Toxoplasma gondii TGGT1_208830, Uncharacterized protein

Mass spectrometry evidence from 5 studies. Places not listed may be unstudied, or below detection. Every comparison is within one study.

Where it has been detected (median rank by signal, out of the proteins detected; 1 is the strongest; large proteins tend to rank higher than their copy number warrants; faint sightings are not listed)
cultured cells | rank 820 of 2600 (1 study)
tachyzoites | rank 1100 of 4800 (2 studies, 1000 to 1300)

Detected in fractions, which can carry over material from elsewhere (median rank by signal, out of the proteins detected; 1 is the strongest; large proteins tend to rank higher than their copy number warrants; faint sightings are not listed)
tachyzoites, cytoskeleton | rank 210 of 980 (1 study)

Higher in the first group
Toxoplasma gondii infection vs uninfected — cultured human cells — quantified only in infected (n=6)